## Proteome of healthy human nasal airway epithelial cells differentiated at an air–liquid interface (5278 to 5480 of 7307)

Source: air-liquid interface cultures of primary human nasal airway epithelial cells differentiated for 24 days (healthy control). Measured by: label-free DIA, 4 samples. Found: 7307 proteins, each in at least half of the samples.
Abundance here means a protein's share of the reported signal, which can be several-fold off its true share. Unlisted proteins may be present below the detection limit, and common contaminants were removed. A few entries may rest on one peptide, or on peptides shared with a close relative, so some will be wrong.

| gene | protein | amount (ppm) | seen in |
| --- | --- | --- | --- |
| TSPAN14 | Tetraspanin-14 | 14 | 4/4 |
| MAN2A1 | Alpha-mannosidase 2 | 14 | 4/4 |
| NAA16 | N-alpha-acetyltransferase 16, NatA auxiliary subunit | 14 | 4/4 |
| NFRKB | Nuclear factor related to kappa-B-binding protein | 14 | 4/4 |
| GPCPD1 | Glycerophosphocholine phosphodiesterase GPCPD1 | 14 | 4/4 |
| NEPRO | Nucleolus and neural progenitor protein | 14 | 4/4 |
| INSR | Insulin receptor | 14 | 4/4 |
| SNUPN | Snurportin-1 | 14 | 3/4 |
| BET1L | BET1-like protein | 14 | 4/4 |
| COMMD1 | COMM domain-containing protein 1 | 14 | 4/4 |
| NOC4L | Nucleolar complex protein 4 homolog | 14 | 4/4 |
| RPS19BP1 | Active regulator of SIRT1 | 14 | 4/4 |
| TTC7A | Tetratricopeptide repeat protein 7A | 14 | 4/4 |
| THBD | Thrombomodulin | 14 | 4/4 |
| SNRNP27 | U4/U6.U5 small nuclear ribonucleoprotein 27 kDa protein | 14 | 4/4 |
| CFAP70 | Cilia- and flagella-associated protein 70 | 14 | 4/4 |
| KIT | Mast/stem cell growth factor receptor Kit | 14 | 4/4 |
| RTKN | Rhotekin | 14 | 4/4 |
| VWA3B | von Willebrand factor A domain-containing protein 3B | 14 | 4/4 |
| MINDY3 | Ubiquitin carboxyl-terminal hydrolase MINDY-3 | 14 | 4/4 |
| TBL3 | Transducin beta-like protein 3 | 14 | 4/4 |
| NFATC2IP | NFATC2-interacting protein | 14 | 4/4 |
| IKZF2 | Zinc finger protein Helios | 14 | 4/4 |
| MAPRE2 | Microtubule-associated protein RP/EB family member 2 | 14 | 4/4 |
| TRPT1 | tRNA 2'-phosphotransferase 1 | 14 | 4/4 |
| MCM2 | DNA replication licensing factor MCM2 | 13 | 4/4 |
| SMPD3 | Sphingomyelin phosphodiesterase 3 | 13 | 4/4 |
| CEMIP2 | Cell surface hyaluronidase CEMIP2 | 13 | 4/4 |
| INPPL1 | Phosphatidylinositol 3,4,5-trisphosphate 5-phosphatase 2 | 13 | 4/4 |
| TBC1D2B | TBC1 domain family member 2B | 13 | 4/4 |
| CWH43 | PGAP2-interacting protein | 13 | 4/4 |
| SZT2 | KICSTOR complex protein SZT2 | 13 | 4/4 |
| ZKSCAN1 | Zinc finger protein with KRAB and SCAN domains 1 | 13 | 4/4 |
| PTK2B | Protein-tyrosine kinase 2-beta | 13 | 4/4 |
| CPNE8 | Copine-8 | 13 | 4/4 |
| CLP1 | Polyribonucleotide 5'-hydroxyl-kinase Clp1 | 13 | 4/4 |
| PIAS3 | E3 SUMO-protein ligase PIAS3 | 13 | 4/4 |
| MBNL3 | Muscleblind-like protein 3 | 13 | 4/4 |
| MTR | Methionine synthase | 13 | 4/4 |
| TLCD3A | TLC domain-containing protein 3A | 13 | 4/4 |
| MCM4 | DNA replication licensing factor MCM4 | 13 | 4/4 |
| TTC27 | Tetratricopeptide repeat protein 27 | 13 | 4/4 |
| DNAI4 | Dynein axonemal intermediate chain 4 | 13 | 4/4 |
| UCK1 | Uridine-cytidine kinase 1 | 13 | 4/4 |
| PARP10 | Protein mono-ADP-ribosyltransferase PARP10 | 13 | 4/4 |
| TDRD3 | Tudor domain-containing protein 3 | 13 | 4/4 |
| RBSN | Rabenosyn-5 | 13 | 4/4 |
| INPP5K | Inositol polyphosphate 5-phosphatase K | 13 | 4/4 |
| SYNJ1 | Synaptojanin-1 | 13 | 4/4 |
| SLX4IP | Protein SLX4IP | 13 | 4/4 |
| PTRH1 | Peptidyl-tRNA hydrolase | 13 | 4/4 |
| ZNF417/ZNF587 | Zinc finger protein 417 | 13 | 4/4 |
| PRRT3 | Proline-rich transmembrane protein 3 | 13 | 4/4 |
| GGPS1 | Geranylgeranyl pyrophosphate synthase | 13 | 4/4 |
| RPUSD2 | Pseudouridylate synthase RPUSD2 | 13 | 4/4 |
| SLC12A4 | Solute carrier family 12 member 4 | 13 | 4/4 |
| STAU2 | Double-stranded RNA-binding protein Staufen homolog 2 | 13 | 4/4 |
| DOCK5 | Dedicator of cytokinesis protein 5 | 13 | 4/4 |
| RERE | Arginine-glutamic acid dipeptide repeats protein | 13 | 4/4 |
| SDHC | Succinate dehydrogenase cytochrome b560 subunit, mitochondrial | 13 | 4/4 |
| KLF3/KLF12 | Krueppel-like factor 3 | 13 | 4/4 |
| VMP1 | Vacuole membrane protein 1 | 13 | 4/4 |
| STRA6 | Receptor for retinol uptake STRA6 | 13 | 4/4 |
| DDHD2 | Triacylglycerol hydrolase DDHD2 | 13 | 4/4 |
| PTPRS | Receptor-type tyrosine-protein phosphatase S | 13 | 4/4 |
| EDC3 | Enhancer of mRNA-decapping protein 3 | 13 | 4/4 |
| SMYD2 | N-lysine methyltransferase SMYD2 | 13 | 4/4 |
| TSPYL5 | Testis-specific Y-encoded-like protein 5 | 13 | 4/4 |
| PLIN2 | Perilipin-2 | 13 | 4/4 |
| CCDC80 | Coiled-coil domain-containing protein 80 | 13 | 4/4 |
| GDF15 | Growth/differentiation factor 15 | 13 | 4/4 |
| COBL | Protein cordon-bleu | 13 | 4/4 |
| ODF2 | Outer dense fiber protein 2 | 13 | 4/4 |
| NSUN5 | 28S rRNA (cytosine-C(5))-methyltransferase | 13 | 4/4 |
| SMC2 | Structural maintenance of chromosomes protein 2 | 13 | 4/4 |
| IRAK4 | Interleukin-1 receptor-associated kinase 4 | 13 | 4/4 |
| TFEB | Transcription factor EB | 13 | 4/4 |
| SHROOM3 | Protein Shroom3 | 13 | 4/4 |
| ERCC6 | DNA excision repair protein ERCC-6 | 13 | 4/4 |
| PRKCI | Protein kinase C iota type | 13 | 4/4 |
| MEF2D | Myocyte-specific enhancer factor 2D | 13 | 4/4 |
| RASSF7 | Ras association domain-containing protein 7 | 13 | 4/4 |
| UBAP1 | Ubiquitin-associated protein 1 | 13 | 4/4 |
| ELP4 | Elongator complex protein 4 | 13 | 4/4 |
| ADAM28 | Disintegrin and metalloproteinase domain-containing protein 28 | 13 | 4/4 |
| ARMC6 | Armadillo repeat-containing protein 6 | 13 | 4/4 |
| CX3CL1 | Fractalkine | 13 | 4/4 |
| RAB43 | Ras-related protein Rab-43 | 13 | 4/4 |
| MFGE8 | Lactadherin | 13 | 4/4 |
| RELL1 | RELT-like protein 1 | 13 | 4/4 |
| EPHB4 | Ephrin type-B receptor 4 | 13 | 4/4 |
| UTP4 | U3 small nucleolar RNA-associated protein 4 homolog | 13 | 4/4 |
| ZDHHC3 | Palmitoyltransferase ZDHHC3 | 13 | 4/4 |
| SEC11C | Signal peptidase complex catalytic subunit SEC11C | 13 | 3/4 |
| CCDC180 | Coiled-coil domain-containing protein 180 | 13 | 4/4 |
| SMG9 | Nonsense-mediated mRNA decay factor SMG9 | 13 | 4/4 |
| MSMO1 | Methylsterol monooxygenase 1 | 13 | 4/4 |
| RRP15 | RRP15-like protein | 13 | 3/4 |
| MRC2 | C-type mannose receptor 2 | 13 | 3/4 |
| CNPY4 | Protein canopy homolog 4 | 13 | 4/4 |
| SPAG8 | Sperm-associated antigen 8 | 13 | 4/4 |
| PRKACB | cAMP-dependent protein kinase catalytic subunit beta | 13 | 4/4 |
| PARN | Poly(A)-specific ribonuclease PARN | 13 | 4/4 |
| BAG1 | BAG family molecular chaperone regulator 1 | 13 | 4/4 |
| DHX40 | Probable ATP-dependent RNA helicase DHX40 | 13 | 4/4 |
| TAF7 | Transcription initiation factor TFIID subunit 7 | 13 | 4/4 |
| C1orf122 | Uncharacterized protein C1orf122 | 13 | 4/4 |
| ERF | ETS domain-containing transcription factor ERF | 13 | 4/4 |
| ZGPAT | Zinc finger CCCH-type with G patch domain-containing protein | 13 | 4/4 |
| CYP4F12 | Cytochrome P450 4F12 | 13 | 4/4 |
| AMFR | E3 ubiquitin-protein ligase AMFR | 13 | 4/4 |
| PRKCA | Protein kinase C alpha type | 13 | 4/4 |
| LSM1 | U6 snRNA-associated Sm-like protein LSm1 | 13 | 4/4 |
| FBXO16 | F-box only protein 16 | 13 | 4/4 |
| COQ3 | Ubiquinone biosynthesis O-methyltransferase, mitochondrial | 13 | 4/4 |
| FAM110C | Protein FAM110C | 13 | 4/4 |
| DENND6A | Protein DENND6A | 13 | 4/4 |
| TRMT11 | tRNA (guanine(10)-N(2))-methyltransferase TRMT11 | 13 | 4/4 |
| POU2F1 | POU domain, class 2, transcription factor 1 | 13 | 4/4 |
| SLFN13 | Schlafen family member 13 | 13 | 4/4 |
| COMMD4 | COMM domain-containing protein 4 | 13 | 4/4 |
| TRPV4 | Transient receptor potential cation channel subfamily V member 4 | 13 | 4/4 |
| PRPF18 | Pre-mRNA-splicing factor 18 | 13 | 4/4 |
| TAOK2 | Serine/threonine-protein kinase TAO2 | 13 | 4/4 |
| UNG | Uracil-DNA glycosylase | 13 | 4/4 |
| ATP6V1C2 | V-type proton ATPase subunit C 2 | 13 | 4/4 |
| CLPTM1L | Lipid scramblase CLPTM1L | 13 | 4/4 |
| SEPTIN5 | Septin-5 | 13 | 4/4 |
| PCMTD1 | Protein-L-isoaspartate O-methyltransferase domain-containing protein 1 | 13 | 4/4 |
| INPP5F | Phosphatidylinositide phosphatase SAC2 | 13 | 4/4 |
| RASA2 | Ras GTPase-activating protein 2 | 13 | 4/4 |
| CCDC9B | Coiled-coil domain-containing protein 9B | 13 | 4/4 |
| AIDA | Axin interactor, dorsalization-associated protein | 13 | 4/4 |
| FN1 | Fibronectin | 13 | 4/4 |
| ATG12 | Ubiquitin-like protein ATG12 | 13 | 4/4 |
| NUDT16L1 | Tudor-interacting repair regulator protein | 13 | 4/4 |
| WDR43 | WD repeat-containing protein 43 | 13 | 4/4 |
| DPY19L4 | Probable C-mannosyltransferase DPY19L4 | 13 | 4/4 |
| Q6ZSR9 | Uncharacterized protein FLJ45252 | 13 | 4/4 |
| BOLA3 | BolA-like protein 3 | 13 | 4/4 |
| OGT | UDP-N-acetylglucosamine--peptide N-acetylglucosaminyltransferase 110 kDa subunit | 13 | 4/4 |
| PATJ | InaD-like protein | 13 | 4/4 |
| MCM3AP | Germinal-center associated nuclear protein | 13 | 4/4 |
| ARAP1 | Arf-GAP with Rho-GAP domain, ANK repeat and PH domain-containing protein 1 | 13 | 4/4 |
| TRIM65 | E3 ubiquitin-protein ligase TRIM65 | 13 | 4/4 |
| SNX15 | Sorting nexin-15 | 13 | 4/4 |
| BRAT1 | Integrator complex assembly factor BRAT1 | 13 | 4/4 |
| NOL9 | Polynucleotide 5'-hydroxyl-kinase NOL9 | 13 | 4/4 |
| NUDT14 | Uridine diphosphate glucose pyrophosphatase NUDT14 | 13 | 4/4 |
| CD58 | Lymphocyte function-associated antigen 3 | 13 | 4/4 |
| GNL2 | Nucleolar GTP-binding protein 2 | 13 | 4/4 |
| NSMCE1 | Non-structural maintenance of chromosomes element 1 homolog | 13 | 4/4 |
| NRBP1 | Nuclear receptor-binding protein | 13 | 4/4 |
| USP11 | Ubiquitin carboxyl-terminal hydrolase 11 | 13 | 4/4 |
| LRRC8E | Volume-regulated anion channel subunit LRRC8E | 13 | 4/4 |
| SULT1A3/SULT1A4 | Sulfotransferase 1A3 | 13 | 4/4 |
| HGSNAT | Heparan-alpha-glucosaminide N-acetyltransferase | 13 | 4/4 |
| ASIC1 | Acid-sensing ion channel 1 | 13 | 4/4 |
| HPS6 | BLOC-2 complex member HPS6 | 13 | 4/4 |
| VPS41 | Vacuolar protein sorting-associated protein 41 homolog | 13 | 4/4 |
| EPHA4 | Ephrin type-A receptor 4 | 13 | 4/4 |
| SMAD4 | Mothers against decapentaplegic homolog 4 | 13 | 4/4 |
| FBXO36 | F-box only protein 36 | 13 | 4/4 |
| CAPN9 | Calpain-9 | 13 | 4/4 |
| RABAC1 | Prenylated Rab acceptor protein 1 | 13 | 4/4 |
| TMEM209 | Transmembrane protein 209 | 13 | 4/4 |
| SBF2 | Myotubularin-related protein 13 | 12 | 4/4 |
| FAM3A | Protein FAM3A | 12 | 4/4 |
| SLC4A11 | Solute carrier family 4 member 11 | 12 | 4/4 |
| TYK2 | Non-receptor tyrosine-protein kinase TYK2 | 12 | 4/4 |
| PRORP | Mitochondrial ribonuclease P catalytic subunit | 12 | 4/4 |
| ITFG2 | KICSTOR complex protein ITFG2 | 12 | 4/4 |
| UCKL1 | Uridine-cytidine kinase-like 1 | 12 | 4/4 |
| PARP12 | Protein mono-ADP-ribosyltransferase PARP12 | 12 | 4/4 |
| ATG101 | Autophagy-related protein 101 | 12 | 4/4 |
| SSBP4 | Single-stranded DNA-binding protein 4 | 12 | 4/4 |
| TVP23B | Golgi apparatus membrane protein TVP23 homolog B | 12 | 4/4 |
| TFB2M | Dimethyladenosine transferase 2, mitochondrial | 12 | 4/4 |
| POLD3 | DNA polymerase delta subunit 3 | 12 | 4/4 |
| C2CD2L | Phospholipid transfer protein C2CD2L | 12 | 4/4 |
| DAW1 | Dynein assembly factor with WD repeat domains 1 | 12 | 4/4 |
| CCDC50 | Coiled-coil domain-containing protein 50 | 12 | 4/4 |
| PRDM10 | PR domain zinc finger protein 10 | 12 | 3/4 |
| KDM4A | Lysine-specific demethylase 4A | 12 | 4/4 |
| POFUT1 | GDP-fucose protein O-fucosyltransferase 1 | 12 | 4/4 |
| ACSS3 | Acyl-CoA synthetase short-chain family member 3, mitochondrial | 12 | 4/4 |
| GOLT1B | Vesicle transport protein GOT1B | 12 | 4/4 |
| FN3K | Fructosamine-3-kinase | 12 | 4/4 |
| CBL | E3 ubiquitin-protein ligase CBL | 12 | 4/4 |
| TAF6 | Transcription initiation factor TFIID subunit 6 | 12 | 4/4 |
| FASTKD5 | FAST kinase domain-containing protein 5, mitochondrial | 12 | 4/4 |
| STAM | Signal transducing adapter molecule 1 | 12 | 4/4 |
| GTPBP10 | GTP-binding protein 10 | 12 | 4/4 |
| KCTD18 | BTB/POZ domain-containing protein KCTD18 | 12 | 4/4 |
| RNASEH1 | Ribonuclease H1 | 12 | 4/4 |
| FBLN1 | Fibulin-1 | 12 | 4/4 |
| RANBP10 | Ran-binding protein 10 | 12 | 4/4 |
| POLR3B | DNA-directed RNA polymerase III subunit RPC2 | 12 | 4/4 |
| MTFP1 | Mitochondrial fission process protein 1 | 12 | 4/4 |
| CFAP144 | Cilia- and flagella-associated protein 144 | 12 | 4/4 |
| BRAF | Serine/threonine-protein kinase B-raf | 12 | 4/4 |
| TOMM20 | Mitochondrial import receptor subunit TOM20 homolog | 12 | 4/4 |
| ABHD17B | Alpha/beta hydrolase domain-containing protein 17B | 12 | 4/4 |